**rps7-A – Small ribosomal subunit protein uS7cz/uS7cy, Arabidopsis thaliana**

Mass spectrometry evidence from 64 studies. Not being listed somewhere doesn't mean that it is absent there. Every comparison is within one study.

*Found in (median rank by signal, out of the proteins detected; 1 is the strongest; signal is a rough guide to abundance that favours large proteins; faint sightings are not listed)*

- shoot [#310 of 4400 (5 studies, 280 to 890)]
- seedling (Arabidopsis thaliana with Actinacidiphila bryophytorum) [#230 of 2400 (1 study)]
- rosette [#300 of 3100 (4 studies, 160 to 630)]
- seedling (Arabidopsis thaliana with Actinacidiphila cocklensis) [#260 of 2400 (1 study)]
- whole plant [#390 of 4600 (5 studies, 34 to 500)]
- leaf [#390 of 2500 (15 studies, middle half 210 to 550)]
- seedling [#510 of 3800 (18 studies, middle half 300 to 1000)]
- leaf epidermis [#1000 of 3700 (1 study)]
- leaf epidermis (Arabidopsis thaliana with Fusarium graminearum) [#1100 of 3600 (1 study)]
- seed [#1700 of 7800 (1 study)]
- mature pollen [#1800 of 3700 (1 study)]
- cell suspension culture [#2800 of 4800 (1 study)]
- root [#3700 of 7300 (2 studies, 3100 to 4200)]

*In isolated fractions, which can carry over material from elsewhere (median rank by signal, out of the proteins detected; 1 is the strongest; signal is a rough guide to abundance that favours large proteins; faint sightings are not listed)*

- chloroplasts [#290 of 3700 (1 study)]
- leaf, thylakoid membranes [#180 of 1100 (3 studies, 150 to 210)]
- leaf nuclei, nuclear extract [#240 of 1600 (1 study)]
- seed, monosomes [#480 of 6300 (1 study)]
- leaf, membranes [#320 of 2000 (2 studies, 260 to 380)]
- leaf, cell wall [#410 of 2300 (1 study)]
- leaf, chloroplasts [#360 of 1400 (1 study)]
- shoot, thylakoids [#510 of 2600 (1 study)]
- inflorescence, nuclei-enriched extract [#630 of 3200 (1 study)]
- seed, polysomes [#990 of 5300 (1 study)]

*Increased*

- clpc1 mutant vs wild type, in seedlings of Arabidopsis thaliana Col-0: 1.6-fold (n=3)
- 24 h white light vs 0 h (etiolated), in whole seedlings of Arabidopsis thaliana Col-0 grown 3 days in the dark: 3.8-fold (n=3)
- 48 h white light vs 0 h (etiolated), in whole seedlings of Arabidopsis thaliana Col-0 grown 3 days in the dark: 11-fold (n=3)
- 72 h white light vs 0 h (etiolated), in whole seedlings of Arabidopsis thaliana Col-0 grown 3 days in the dark: 15-fold (n=3)
- 96 h white light vs 0 h (etiolated), in whole seedlings of Arabidopsis thaliana Col-0 grown 3 days in the dark: 17-fold (n=3)
- 48 h phosphate resupply vs continued phosphate starvation, in shoots of Arabidopsis thaliana seedlings: 3.7-fold (n=4)
- light-grown vs dark-grown, in Arabidopsis thaliana cell suspension cultures: 2.2-fold (n=4)

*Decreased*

- iron deficiency vs control, in rosette leaves of hydroponically grown Arabidopsis thaliana Col-0 plants: 2-fold (n=4)
- simultaneous copper and iron deficiency vs control, in rosette leaves of hydroponically grown Arabidopsis thaliana Col-0 plants: 3.3-fold (n=4)
- Cvi-0 vs Col-0, imbibed seeds, monosomal fraction, in seeds of Arabidopsis thaliana accession Cvi-0 vs seeds of Arabidopsis thaliana accession Col-0: 22-fold (n=3)
- Cvi-0 vs Col-0, imbibed seeds, polysomal fraction, in seeds of Arabidopsis thaliana accession Cvi-0 vs seeds of Arabidopsis thaliana accession Col-0: 5-fold (n=3)
- bpg2-2 mutant vs wild type, in 3-day-old Arabidopsis thaliana seedlings: 7.7-fold (n=3)
- heterozygous uS10c deletion vs wild type, in 3-day-old Arabidopsis thaliana seedlings: 2-fold (n=3)
- bpg2 mutant with heterozygous uS10c deletion vs wild type, in 3-day-old Arabidopsis thaliana seedlings: 110-fold (n=3)
- 150 mM NaCl for 2 days vs untreated, in Col-0, in seedlings of Arabidopsis thaliana Col-0: 5.8-fold (n=3)
- lincomycin vs untreated, in gun1-102 mutant, in 6-day-old Arabidopsis thaliana gun1-102 mutant seedlings: quantified only in gun1 control (n=3)
- var1-1 mutant vs wild type, under cold stress at 12 °C, in whole Arabidopsis thaliana plants: 3.1-fold (n=3)
- nitrogen starvation vs control with nitrogen, in Arabidopsis thaliana Col-0 plants: 2.5-fold (n=4)
- nitrogen starvation vs control with nitrogen, in atg5 knockout, in Arabidopsis thaliana plants: 4.1-fold (n=4)
- nitrogen starvation vs control with nitrogen, in atg7 knockout, in Arabidopsis thaliana plants: 8.8-fold (n=4)
- nitrogen starvation vs control with nitrogen, in atg8 nine-gene mutant, in Arabidopsis thaliana plants: 4.3-fold (n=4)

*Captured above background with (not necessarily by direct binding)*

- YFP-RH3 pull-down vs untransformed control, Pst DC3000 hrcC- inoculated, in anti-GFP pull-downs from leaves of adult Arabidopsis thaliana plants inoculated with Pseudomonas syringae pv. tomato DC3000 hrcC-: 9.2-fold (n=3)
- YFP-RH3 pull-down vs untransformed control, Pst DC3000 (HopZ1a) inoculated, in anti-GFP pull-downs from leaves of adult Arabidopsis thaliana plants inoculated with Pseudomonas syringae pv. tomato DC3000 (HopZ1a): 6.4-fold (n=3)
- TML-AP-2μ-linker-GFP pull-down vs Col-0 control pull-down, in anti-GFP pull-downs from 5-day-old Arabidopsis thaliana seedlings: 2.2-fold (n=3)